# Kinase engagement by ibrutinib in human HEK293T cells measured by XO44 probe competition

Ibrutinib is a covalent inhibitor of Bruton's tyrosine kinase (BTK) that is used against B-cell cancers. HEK293T cells were pretreated with 10 µM ibrutinib or vehicle and then labelled with the ATP-site probe XO44. Probe-labelled kinases were enriched on streptavidin and quantified by label-free mass spectrometry. When the drug occupies a kinase's ATP pocket it blocks probe labelling, so a lower signal after pretreatment reads out target engagement in intact cells.

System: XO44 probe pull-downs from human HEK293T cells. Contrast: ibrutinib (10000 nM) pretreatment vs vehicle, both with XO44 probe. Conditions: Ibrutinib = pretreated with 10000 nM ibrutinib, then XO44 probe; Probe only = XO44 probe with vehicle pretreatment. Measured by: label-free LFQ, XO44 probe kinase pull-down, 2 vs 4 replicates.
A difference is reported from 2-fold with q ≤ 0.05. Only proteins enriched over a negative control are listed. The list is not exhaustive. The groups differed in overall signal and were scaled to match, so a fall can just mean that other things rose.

Of 188 proteins tested, none was higher and 5 lower in “Ibrutinib” than in “Probe only”.

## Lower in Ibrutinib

| Symbol | Protein | Factor | Same direction in | q |
| --- | --- | --- | --- | --- |
| YES1 | Tyrosine-protein kinase Yes | 28x | 2/2 | 3e-07 |
| LYN | Tyrosine-protein kinase Lyn | 18x | 2/2 | 6e-07 |
| SRC | Proto-oncogene tyrosine-protein kinase Src | 8.8x | 2/2 | 0.001 |
| LATS1 | Serine/threonine-protein kinase LATS1 | 2.9x | 2/2 | 0.0003 |
| STK36 | Serine/threonine-protein kinase 36 | 2.2x | 2/2 | 0.001 |

The kinases with reduced probe labelling are dominated by the SRC-family kinases YES1, LYN and SRC, which are known off-targets of ibrutinib. BTK itself is not listed, consistent with this kidney-derived line not being a B cell.